Title: rpsR, Small ribosomal subunit protein bS18 in Pseudomonas aeruginosa

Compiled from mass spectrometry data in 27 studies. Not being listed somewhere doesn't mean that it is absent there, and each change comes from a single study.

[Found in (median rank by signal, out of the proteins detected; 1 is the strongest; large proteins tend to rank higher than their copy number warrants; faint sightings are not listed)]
- cultured cells (Pseudomonas aeruginosa with Pseudomonas phage phiKZ) | no. 25 of 3000 (2 studies, 21 to 29)
- cultured cells (Pseudomonas aeruginosa with Pseudomonas phage WCHPA-P1) | no. 74 of 3400 (1 study)
- intracellular in epithelial cells (Pseudomonas aeruginosa with Homo sapiens) | no. 130 of 4200 (1 study)
- cultured cells | no. 120 of 2500 (20 studies, middle half 54 to 240)

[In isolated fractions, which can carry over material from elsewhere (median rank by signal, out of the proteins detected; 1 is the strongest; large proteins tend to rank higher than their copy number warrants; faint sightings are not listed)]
- cultured cells, membranes | no. 53 of 3600 (1 study)
- cultured cells, soluble fraction | no. 45 of 2200 (1 study)
- cultured cells, extracellular vesicles | no. 150 of 1500 (2 studies, 69 to 220)

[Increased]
- oxaborole-resistant mutant 10 vs wild type [Pseudomonas aeruginosa cultured in LB medium to early stationary phase]: 2.1x (n=4)
- oxaborole-resistant mutant 11 vs wild type [Pseudomonas aeruginosa cultured in LB medium to early stationary phase]: 1.8x (n=4)
- nutrient-replete growth vs 48 h nitrogen starvation [Pseudomonas aeruginosa UCBPP-PA14 cells in MOPS minimal medium]: 3.7x (n=4)

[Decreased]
- 6 h vs 1 h of growth [Pseudomonas aeruginosa PA14 liquid cultures]: 6.4x (n=4)
- 10 h vs 1 h of growth [Pseudomonas aeruginosa PA14 liquid cultures]: 7.2x (n=4)